# Proteome of mouse primary hippocampal neuron cultures (rows 1–346 of 7975)

Hippocampal neurons from newborn wild-type mice were grown for 12 days in culture. They were then exposed for one hour to IgG purified from healthy human donors, fixed and lysed. This total lysate, taken before any affinity enrichment, shows the overall protein content of the cultures.

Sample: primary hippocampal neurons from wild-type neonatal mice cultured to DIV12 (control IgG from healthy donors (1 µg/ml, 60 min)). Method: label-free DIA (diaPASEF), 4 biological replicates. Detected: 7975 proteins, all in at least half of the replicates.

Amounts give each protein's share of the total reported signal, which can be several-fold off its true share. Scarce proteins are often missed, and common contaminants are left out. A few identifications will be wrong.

1. H4c1 – Histone H4 [0.9%]
2. Tubb2b – Tubulin beta-2B chain [0.76%]
3. Tuba1a – Tubulin alpha-1A chain [0.65%]
4. Tuba4a – Tubulin alpha-4A chain [0.58%]
5. Actg1 – Actin, cytoplasmic 2 [0.55%]
6. H2ac4/H2ac6/H2ac7/… – Histone H2A type 1-B [0.53%]
7. Slc25a4 – ADP/ATP translocase 1 [0.46%]
8. Thy1 – Thy-1 membrane glycoprotein [0.43%]
9. Atp1a3 – Sodium/potassium-transporting ATPase subunit alpha-3 [0.42%]
10. Gapdh – Glyceraldehyde-3-phosphate dehydrogenase [0.42%]
11. Atp5f1b – ATP synthase F(1) complex catalytic subunit beta, mitochondrial [0.42%]
12. Mdh2 – Malate dehydrogenase, mitochondrial [0.41%]
13. Atp1b1 – Sodium/potassium-transporting ATPase subunit beta-1 [0.41%]
14. H2bc9/H2bc4 – Histone H2B type 1-H [0.41%]
15. Cltc – Clathrin heavy chain 1 [0.39%]
16. Atp5f1a – ATP synthase F(1) complex subunit alpha, mitochondrial [0.38%]
17. Ppia – Peptidyl-prolyl cis-trans isomerase A [0.36%]
18. Dpysl3 – Dihydropyrimidinase-related protein 3 [0.36%]
19. Eef1a1 – Elongation factor 1-alpha 1 [0.34%]
20. Atp5mf – ATP synthase F(0) complex subunit f, mitochondrial [0.34%]
21. Camk2b – Calcium/calmodulin-dependent protein kinase type II subunit beta [0.34%]
22. Hspa8 – Heat shock cognate 71 kDa protein [0.32%]
23. Vim – Vimentin [0.32%]
24. Tubb3 – Tubulin beta-3 chain [0.32%]
25. Ckb – Creatine kinase B-type [0.31%]
26. Ldha – L-lactate dehydrogenase A chain [0.31%]
27. Cox6c – Cytochrome c oxidase subunit 6C [0.3%]
28. Vdac1 – Non-selective voltage-gated ion channel VDAC1 [0.3%]
29. Mapt – Microtubule-associated protein tau [0.3%]
30. Gnao1 – Guanine nucleotide-binding protein G(o) subunit alpha [0.3%]
31. Dpysl2 – Dihydropyrimidinase-related protein 2 [0.29%]
32. Cs – Citrate synthase, mitochondrial [0.29%]
33. Tubb4a – Tubulin beta-4A chain [0.26%]
34. Pafah1b2 – Platelet-activating factor acetylhydrolase IB subunit alpha2 [0.25%]
35. Camk2a – Calcium/calmodulin-dependent protein kinase type II subunit alpha [0.25%]
36. Acat1 – Acetyl-CoA acetyltransferase, mitochondrial [0.24%]
37. Rps27a – Ubiquitin-ribosomal protein eS31 fusion protein [0.23%]
38. Hsp90ab1 – Heat shock protein HSP 90-beta [0.23%]
39. Pgk1 – Phosphoglycerate kinase 1 [0.23%]
40. Slc25a5 – ADP/ATP translocase 2 [0.23%]
41. Hnrnpk – Heterogeneous nuclear ribonucleoprotein K [0.22%]
42. Tubb5 – Tubulin beta-5 chain [0.22%]
43. Basp1 – Brain acid soluble protein 1 [0.22%]
44. H3c1/H3c2 – Histone H3.1 [0.22%]
45. Dpysl5 – Dihydropyrimidinase-related protein 5 [0.21%]
46. Hnrnpd – Heterogeneous nuclear ribonucleoprotein D0 [0.21%]
47. Syn1 – Synapsin-1 [0.21%]
48. Slc25a3 – Solute carrier family 25 member 3 [0.21%]
49. Calb2 – Calretinin [0.2%]
50. Aldoa – Fructose-bisphosphate aldolase A [0.2%]
51. Hspd1 – 60 kDa heat shock protein, mitochondrial [0.2%]
52. SWISS-PROT:P13717 [0.2%]
53. Rpl13 – Large ribosomal subunit protein eL13 [0.19%]
54. Tkt – Transketolase [0.19%]
55. Atp6v1a – V-type proton ATPase catalytic subunit A [0.19%]
56. Syn2 – Synapsin-2 [0.19%]
57. Ywhae – 14-3-3 protein epsilon [0.18%]
58. Mtco2 – Cytochrome c oxidase subunit 2 [0.18%]
59. Slc3a2 – Amino acid transporter heavy chain SLC3A2 [0.18%]
60. Atp6v0a1 – V-type proton ATPase 116 kDa subunit a 1 [0.18%]
61. Hspa9 – Stress-70 protein, mitochondrial [0.18%]
62. Gpm6b – Neuronal membrane glycoprotein M6-b [0.18%]
63. Ywhaz – 14-3-3 protein zeta/delta [0.17%]
64. Stxbp1 – Syntaxin-binding protein 1 [0.17%]
65. Sptan1 – Spectrin alpha chain, non-erythrocytic 1 [0.17%]
66. Gna13 – Guanine nucleotide-binding protein subunit alpha-13 [0.17%]
67. Rps16 – Small ribosomal subunit protein uS9 [0.17%]
68. Acot7 – Cytosolic acyl coenzyme A thioester hydrolase [0.17%]
69. Prdx5 – Peroxiredoxin-5, mitochondrial [0.16%]
70. Rps9 – Small ribosomal subunit protein uS4 [0.16%]
71. Fscn1 – Fascin [0.16%]
72. Cntn1 – Contactin-1 [0.16%]
73. Atp6v1b2 – V-type proton ATPase subunit B, brain isoform [0.16%]
74. Hnrnpa2b1 – Heterogeneous nuclear ribonucleoproteins A2/B1 [0.16%]
75. Eno1 – Alpha-enolase [0.16%]
76. Crmp1 – Dihydropyrimidinase-related protein 1 [0.16%]
77. Hspe1 – 10 kDa heat shock protein, mitochondrial [0.16%]
78. Ncam1 – Neural cell adhesion molecule 1 [0.16%]
79. Rps18 – Small ribosomal subunit protein uS13 [0.15%]
80. Got2 – Aspartate aminotransferase, mitochondrial [0.15%]
81. Ppp2r1a – Serine/threonine-protein phosphatase 2A 65 kDa regulatory subunit A alpha isoform [0.15%]
82. Cplx2 – Complexin-2 [0.15%]
83. Ywhag – 14-3-3 protein gamma [0.15%]
84. Gap43 – Neuromodulin [0.15%]
85. Rps3a – Small ribosomal subunit protein eS1 [0.15%]
86. Eef1g – Elongation factor 1-gamma [0.15%]
87. H1-2 – Histone H1.2 [0.15%]
88. Cox4i1 – Cytochrome c oxidase subunit 4 isoform 1, mitochondrial [0.14%]
89. CON1 [0.14%]
90. Rac1 – Ras-related C3 botulinum toxin substrate 1 [0.14%]
91. Syt1 – Synaptotagmin-1 [0.14%]
92. Vdac3 – Non-selective voltage-gated ion channel VDAC3 [0.14%]
93. Gnb2 – Guanine nucleotide-binding protein G(I)/G(S)/G(T) subunit beta-2 [0.14%]
94. Tubb2a – Tubulin beta-2A chain [0.13%]
95. Hk1 – Hexokinase-1 [0.13%]
96. Sptbn1 – Spectrin beta chain, non-erythrocytic 1 [0.13%]
97. Idh3a – Isocitrate dehydrogenase [NAD] subunit alpha, mitochondrial [0.13%]
98. Rab3a – Ras-related protein Rab-3A [0.13%]
99. Ezr – Ezrin [0.13%]
100. Pygb – Glycogen phosphorylase, brain form [0.13%]
101. Rab10 – Ras-related protein Rab-10 [0.13%]
102. Hspa5 – Endoplasmic reticulum chaperone BiP [0.13%]
103. Rps10 – Small ribosomal subunit protein eS10 [0.13%]
104. Dync1h1 – Cytoplasmic dynein 1 heavy chain 1 [0.13%]
105. Fabp7 – Fatty acid-binding protein, brain [0.13%]
106. Map1lc3a – Microtubule-associated protein 1 light chain 3 alpha [0.13%]
107. Ap2a2 – AP-2 complex subunit alpha-2 [0.12%]
108. Dnm3 – Dynamin-3 [0.12%]
109. Phb2 – Prohibitin-2 [0.12%]
110. Atp5po – ATP synthase peripheral stalk subunit OSCP, mitochondrial [0.12%]
111. Nsf – Vesicle-fusing ATPase [0.12%]
112. Rtn3 – Reticulon-3 [0.12%]
113. SWISS-PROT:P04264 [0.12%]
114. Rpl10a – Large ribosomal subunit protein uL1 [0.12%]
115. Hsp90aa1 – Heat shock protein HSP 90-alpha [0.12%]
116. Ncl – Nucleolin [0.12%]
117. Ncdn – Neurochondrin [0.12%]
118. Oxct1 – Succinyl-CoA:3-ketoacid coenzyme A transferase 1, mitochondrial [0.12%]
119. Bdh1 – D-beta-hydroxybutyrate dehydrogenase, mitochondrial [0.12%]
120. Tubb6 – Tubulin beta-6 chain [0.12%]
121. Ncald – Neurocalcin-delta [0.12%]
122. Cfl1 – Cofilin-1 [0.12%]
123. Dynll1 – Dynein light chain 1, cytoplasmic [0.12%]
124. Dnm1 – Dynamin-1 [0.11%]
125. Cycs – Cytochrome c, somatic [0.11%]
126. Map1b – Microtubule-associated protein 1B [0.11%]
127. P4hb – Protein disulfide-isomerase [0.11%]
128. Slc1a3 – Excitatory amino acid transporter 1 [0.11%]
129. Slc25a12 – Electrogenic aspartate/glutamate antiporter SLC25A12, mitochondrial [0.11%]
130. Aco2 – Aconitate hydratase, mitochondrial [0.11%]
131. Idh1 – Isocitrate dehydrogenase [NADP] cytoplasmic [0.11%]
132. Hnrnpa1 – Heterogeneous nuclear ribonucleoprotein A1 [0.11%]
133. Dlat – Dihydrolipoyllysine-residue acetyltransferase component of pyruvate dehydrogenase complex, mitochondrial [0.11%]
134. Rpl4 – Large ribosomal subunit protein uL4 [0.11%]
135. Rala – Ras-related protein Ral-A [0.11%]
136. Rpl7 – Large ribosomal subunit protein uL30 [0.1%]
137. Atp5pd – ATP synthase peripheral stalk subunit d, mitochondrial [0.1%]
138. Septin7 – Septin-7 [0.1%]
139. Tpi1 – Triosephosphate isomerase [0.1%]
140. Rps20 – Small ribosomal subunit protein uS10 [0.1%]
141. Ndufa13 – NADH dehydrogenase [ubiquinone] 1 alpha subcomplex subunit 13 [0.1%]
142. Pdia3 – Protein disulfide-isomerase A3 [0.1%]
143. Hnrnpu – Heterogeneous nuclear ribonucleoprotein U [0.1%]
144. Nme2 – Nucleoside diphosphate kinase B [0.1%]
145. Eef2 – Elongation factor 2 [0.1%]
146. Crym – Ketimine reductase mu-crystallin [0.1%]
147. Arf1 – ADP-ribosylation factor 1 [0.1%]
148. Prdx1 – Peroxiredoxin-1 [0.1%]
149. Fh – Fumarate hydratase, mitochondrial [0.1%]
150. Lrrc59 – Leucine-rich repeat-containing protein 59 [0.099%]
151. Arpc3 – Actin-related protein 2/3 complex subunit 3 [0.099%]
152. Fabp5 – Fatty acid-binding protein 5 [0.098%]
153. Atp5mg – ATP synthase F(0) complex subunit g, mitochondrial [0.098%]
154. Uqcrc2 – Cytochrome b-c1 complex subunit 2, mitochondrial [0.098%]
155. Ndufa8 – NADH dehydrogenase [ubiquinone] 1 alpha subcomplex subunit 8 [0.098%]
156. Pdha1 – Pyruvate dehydrogenase E1 component subunit alpha, somatic form, mitochondrial [0.097%]
157. Atp5f1d – ATP synthase F(1) complex subunit delta, mitochondrial [0.097%]
158. Rps4x – Small ribosomal subunit protein eS4 [0.097%]
159. Pcbp2 – Poly(rC)-binding protein 2 [0.097%]
160. Rpl6 – Large ribosomal subunit protein eL6 [0.096%]
161. Arl8b – ADP-ribosylation factor-like protein 8B [0.096%]
162. Atp5f1c – ATP synthase F(1) complex subunit gamma, mitochondrial [0.095%]
163. Atp2b1 – Plasma membrane calcium-transporting ATPase 1 [0.094%]
164. Ap2m1 – AP-2 complex subunit mu [0.094%]
165. Dpysl4 – Dihydropyrimidinase-related protein 4 [0.094%]
166. Ppp3ca – Protein phosphatase 3 catalytic subunit alpha [0.094%]
167. Canx – Calnexin [0.094%]
168. Atp5pb – ATP synthase peripheral stalk subunit b, mitochondrial [0.093%]
169. Vdac2 – Non-selective voltage-gated ion channel VDAC2 [0.092%]
170. Uchl1 – Ubiquitin carboxyl-terminal hydrolase isozyme L1 [0.092%]
171. Gfap – Glial fibrillary acidic protein [0.091%]
172. Cttn – Src substrate cortactin [0.091%]
173. Ctnnd2 – Catenin delta-2 [0.091%]
174. Marcks – Myristoylated alanine-rich C-kinase substrate [0.091%]
175. Map2 – Microtubule-associated protein 2 [0.09%]
176. Rpl7a – Large ribosomal subunit protein eL8 [0.09%]
177. Epb41l1 – Band 4.1-like protein 1 [0.09%]
178. Cox5a – Cytochrome c oxidase subunit 5A, mitochondrial [0.089%]
179. Ap2b1 – AP-2 complex subunit beta [0.089%]
180. H2az1/H2az2 – Histone H2A.Z [0.088%]
181. Plxna4 – Plexin-A4 [0.088%]
182. Rpsa – Small ribosomal subunit protein uS2 [0.088%]
183. Uqcrc1 – Cytochrome b-c1 complex subunit 1, mitochondrial [0.087%]
184. Fasn – Fatty acid synthase [0.087%]
185. Gdi2 – Rab GDP dissociation inhibitor beta [0.087%]
186. SWISS-PROT:P13645 [0.086%]
187. Prdx2 – Peroxiredoxin-2 [0.086%]
188. Dld – Dihydrolipoyl dehydrogenase, mitochondrial [0.086%]
189. Pkm – Pyruvate kinase PKM [0.085%]
190. Ndufb6 – NADH dehydrogenase [ubiquinone] 1 beta subcomplex subunit 6 [0.085%]
191. Slc1a2 – Excitatory amino acid transporter 2 [0.084%]
192. Tpm3 – Tropomyosin alpha-3 chain [0.084%]
193. Septin11 – Septin-11 [0.083%]
194. Arhgdia – Rho GDP-dissociation inhibitor 1 [0.083%]
195. Gpi – Glucose-6-phosphate isomerase [0.083%]
196. Rps13 – Small ribosomal subunit protein uS15 [0.083%]
197. Rpl23 – Large ribosomal subunit protein uL14 [0.083%]
198. Ldhb – L-lactate dehydrogenase B chain [0.083%]
199. Dctn2 – Dynactin subunit 2 [0.083%]
200. Gstm1 – Glutathione S-transferase Mu 1 [0.082%]
201. Vcp – Transitional endoplasmic reticulum ATPase [0.082%]
202. Sdhb – Succinate dehydrogenase [ubiquinone] iron-sulfur subunit, mitochondrial [0.082%]
203. Lsamp – Limbic system-associated membrane protein [0.082%]
204. Ogdh – 2-oxoglutarate dehydrogenase complex component E1 [0.081%]
205. Capza2 – F-actin-capping protein subunit alpha-2 [0.081%]
206. Ank2 – Ankyrin-2 [0.081%]
207. Glud1 – Glutamate dehydrogenase 1, mitochondrial [0.081%]
208. Atp5me – ATP synthase F(0) complex subunit e, mitochondrial [0.08%]
209. Hnrnpa3 – Heterogeneous nuclear ribonucleoprotein A3 [0.08%]
210. Pfn2 – Profilin-2 [0.08%]
211. Rab35 – Ras-related protein Rab-35 [0.08%]
212. Rtn1 – Reticulon-1 [0.08%]
213. Slc6a1 – Sodium- and chloride-dependent GABA transporter 1 [0.079%]
214. Rpl14 – Large ribosomal subunit protein eL14 [0.079%]
215. Glul – Glutamine synthetase [0.079%]
216. Nars1 – Asparagine--tRNA ligase, cytoplasmic [0.079%]
217. Rpl27 – Large ribosomal subunit protein eL27 [0.078%]
218. Nptx1 – Neuronal pentraxin-1 [0.078%]
219. Mapk1 – Mitogen-activated protein kinase 1 [0.078%]
220. Cyc1 – Cytochrome c1, heme protein, mitochondrial [0.077%]
221. H1-5 – Histone H1.5 [0.077%]
222. Hint1 – Adenosine 5'-monophosphoramidase HINT1 [0.077%]
223. Actn4 – Alpha-actinin-4 [0.077%]
224. Vsnl1 – Visinin-like protein 1 [0.076%]
225. Rps11 – Small ribosomal subunit protein uS17 [0.076%]
226. Mapre1 – Microtubule-associated protein RP/EB family member 1 [0.076%]
227. Pebp1 – Phosphatidylethanolamine-binding protein 1 [0.076%]
228. Uba1 – Ubiquitin-like modifier-activating enzyme 1 [0.075%]
229. Rab11a – Ras-related protein Rab-11A [0.075%]
230. Rps8 – Small ribosomal subunit protein eS8 [0.075%]
231. Matr3 – Matrin-3 [0.074%]
232. Prdx3 – Thioredoxin-dependent peroxide reductase, mitochondrial [0.074%]
233. Sdha – Succinate dehydrogenase [ubiquinone] flavoprotein subunit, mitochondrial [0.074%]
234. Slc2a3 – Solute carrier family 2, facilitated glucose transporter member 3 [0.074%]
235. Hnrnph1 – Heterogeneous nuclear ribonucleoprotein H [0.074%]
236. Rpl17 – Large ribosomal subunit protein uL22 [0.074%]
237. Actbl2 – Beta-actin-like protein 2 [0.074%]
238. Myl6 – Myosin light polypeptide 6 [0.073%]
239. Pdhb – Pyruvate dehydrogenase E1 component subunit beta, mitochondrial [0.073%]
240. Rab6a – Ras-related protein Rab-6A [0.073%]
241. Rab7a – Ras-related protein Rab-7a [0.073%]
242. Ddx5 – Probable ATP-dependent RNA helicase DDX5 [0.073%]
243. Pgrmc1 – Membrane-associated progesterone receptor component 1 [0.072%]
244. Gpm6a – Neuronal membrane glycoprotein M6-a [0.072%]
245. Serpinh1 – Serpin H1 [0.072%]
246. Gdi1 – Rab GDP dissociation inhibitor alpha [0.072%]
247. Ndufa4 – Cytochrome c oxidase subunit NDUFA4 [0.072%]
248. Rps17 – Small ribosomal subunit protein eS17 [0.072%]
249. Dbn1 – Drebrin [0.071%]
250. Atp6v0d1 – V-type proton ATPase subunit d 1 [0.071%]
251. Mfge8 – Lactadherin [0.071%]
252. Stx1b – Syntaxin-1B [0.071%]
253. Ndufb9 – NADH dehydrogenase [ubiquinone] 1 beta subcomplex subunit 9 [0.071%]
254. Tufm – Elongation factor Tu, mitochondrial [0.07%]
255. Tpm3-rs7 – Tropomyosin 3, related sequence 7 [0.07%]
256. Atp6v1h – V-type proton ATPase subunit H [0.07%]
257. Pfn1 – Profilin-1 [0.07%]
258. Gnb1 – Guanine nucleotide-binding protein G(I)/G(S)/G(T) subunit beta-1 [0.07%]
259. Eif4a1 – Eukaryotic initiation factor 4A-I [0.07%]
260. Rpl32 – Large ribosomal subunit protein eL32 [0.07%]
261. Map6 – Microtubule-associated protein 6 [0.069%]
262. Hnrnpm – Heterogeneous nuclear ribonucleoprotein M [0.069%]
263. Mdh1 – Malate dehydrogenase, cytoplasmic [0.069%]
264. Dclk1 – Serine/threonine-protein kinase DCLK1 [0.069%]
265. Dhrs1 – Dehydrogenase/reductase SDR family member 1 [0.069%]
266. Slc25a22 – Mitochondrial glutamate carrier 1 [0.068%]
267. Rps19 – Small ribosomal subunit protein eS19 [0.068%]
268. Calr – Calreticulin [0.068%]
269. Nme1 – Nucleoside diphosphate kinase A [0.068%]
270. Crip2 – Cysteine-rich protein 2 [0.068%]
271. Dlst – Dihydrolipoyllysine-residue succinyltransferase component of 2-oxoglutarate dehydrogenase complex, mitochondrial [0.067%]
272. Syncrip – Heterogeneous nuclear ribonucleoprotein Q [0.067%]
273. Cct3 – T-complex protein 1 subunit gamma [0.067%]
274. Calm1/Calm2/Calm3 – Calmodulin-1 [0.067%]
275. Phb1 – Prohibitin 1 [0.067%]
276. Rpl12 – Large ribosomal subunit protein uL11 [0.066%]
277. Syngr3 – Synaptogyrin-3 [0.066%]
278. Pafah1b1 – Platelet-activating factor acetylhydrolase IB subunit beta [0.066%]
279. Arf5 – ADP-ribosylation factor 5 [0.066%]
280. Rps3 – Small ribosomal subunit protein uS3 [0.066%]
281. Rps7 – Small ribosomal subunit protein eS7 [0.066%]
282. Slc7a5 – Large neutral amino acids transporter small subunit 1 [0.066%]
283. Suclg1 – Succinate--CoA ligase [ADP/GDP-forming] subunit alpha, mitochondrial [0.066%]
284. Ndufs8 – NADH dehydrogenase [ubiquinone] iron-sulfur protein 8, mitochondrial [0.066%]
285. Sh3gl2 – Endophilin-A1 [0.065%]
286. Aldoc – Fructose-bisphosphate aldolase C [0.065%]
287. Rps14 – Small ribosomal subunit protein uS11 [0.065%]
288. Ywhab – 14-3-3 protein beta/alpha [0.065%]
289. Nsdhl – Sterol-4-alpha-carboxylate 3-dehydrogenase, decarboxylating [0.065%]
290. Nptn – Neuroplastin [0.064%]
291. Psmd2 – 26S proteasome non-ATPase regulatory subunit 2 [0.064%]
292. Cox6b1 – Cytochrome c oxidase subunit 6B1 [0.064%]
293. Atp1a1 – Sodium/potassium-transporting ATPase subunit alpha-1 [0.064%]
294. Ywhaq – 14-3-3 protein theta [0.064%]
295. Rpl27a – Large ribosomal subunit protein uL15 [0.064%]
296. Cyfip2 – Cytoplasmic FMR1-interacting protein 2 [0.064%]
297. Snca – Alpha-synuclein [0.064%]
298. Pabpc1 – Polyadenylate-binding protein 1 [0.064%]
299. Psmb2 – Proteasome subunit beta type-2 [0.063%]
300. Wdr1 – WD repeat-containing protein 1 [0.063%]
301. Cadps – Calcium-dependent secretion activator 1 [0.063%]
302. Etfa – Electron transfer flavoprotein subunit alpha, mitochondrial [0.063%]
303. Cct7 – T-complex protein 1 subunit eta [0.063%]
304. Psma1 – Proteasome subunit alpha type-1 [0.063%]
305. Vamp2 – Vesicle-associated membrane protein 2 [0.063%]
306. Ndufa12 – NADH dehydrogenase [ubiquinone] 1 alpha subcomplex subunit 12 [0.063%]
307. Hpcal1 – Hippocalcin-like protein 1 [0.063%]
308. Cox5b – Cytochrome c oxidase subunit 5B, mitochondrial [0.063%]
309. Snap91 – Clathrin coat assembly protein AP180 [0.063%]
310. Syp – Synaptophysin [0.063%]
311. Map4 – Microtubule-associated protein 4 [0.062%]
312. Srsf3 – Serine/arginine-rich splicing factor 3 [0.062%]
313. Napb – Beta-soluble NSF attachment protein [0.062%]
314. Gls – Glutaminase kidney isoform, mitochondrial [0.062%]
315. Hadhb – Trifunctional enzyme subunit beta, mitochondrial [0.062%]
316. SWISS-PROT:P35908 [0.061%]
317. Snd1 – Staphylococcal nuclease domain-containing protein 1 [0.061%]
318. Abat – 4-aminobutyrate aminotransferase, mitochondrial [0.061%]
319. Napg – Gamma-soluble NSF attachment protein [0.061%]
320. Hadha – Trifunctional enzyme subunit alpha, mitochondrial [0.061%]
321. Hspa12a – Heat shock 70 kDa protein 12A [0.061%]
322. Rpl28 – Large ribosomal subunit protein eL28 [0.061%]
323. Vapa – Vesicle-associated membrane protein-associated protein A [0.061%]
324. Rtn4 – Reticulon-4 [0.061%]
325. Hnrnpab – Heterogeneous nuclear ribonucleoprotein A/B [0.061%]
326. L1cam – Neural cell adhesion molecule L1 [0.061%]
327. Rpl35 – Large ribosomal subunit protein uL29 [0.061%]
328. Oat – Ornithine aminotransferase, mitochondrial [0.061%]
329. Ndufa10 – NADH dehydrogenase [ubiquinone] 1 alpha subcomplex subunit 10, mitochondrial [0.061%]
330. Hadh – Hydroxyacyl-coenzyme A dehydrogenase, mitochondrial [0.06%]
331. Rpl38 – Large ribosomal subunit protein eL38 [0.059%]
332. Tcp1 – T-complex protein 1 subunit alpha [0.059%]
333. Mpc2 – Mitochondrial pyruvate carrier 2 [0.059%]
334. Rps15a – Small ribosomal subunit protein uS8 [0.059%]
335. Cct6a – T-complex protein 1 subunit zeta [0.059%]
336. Dynll2 – Dynein light chain 2, cytoplasmic [0.059%]
337. Mif – Macrophage migration inhibitory factor [0.059%]
338. Myo5a – Unconventional myosin-Va [0.059%]
339. Tmed10 – Transmembrane emp24 domain-containing protein 10 [0.059%]
340. Acly – ATP-citrate synthase [0.059%]
341. Sv2b – Synaptic vesicle glycoprotein 2B [0.059%]
342. Cct2 – T-complex protein 1 subunit beta [0.058%]
343. Pfkp – ATP-dependent 6-phosphofructokinase, platelet type [0.058%]
344. Zdbf2 – DBF4-type zinc finger-containing protein 2 homolog [0.058%]
345. Cct4 – T-complex protein 1 subunit delta [0.058%]
346. Sfpq – Splicing factor, proline- and glutamine-rich [0.058%]

Besides tubulins, actin, histones and mitochondrial ATP synthase, neuronal proteins rank high, including Tubb3, Mapt, Camk2a and Camk2b, Syn1, Atp1a3 and the interneuron marker calretinin. Vimentin is also abundant, indicating that glia or immature cells are present in these mixed cultures.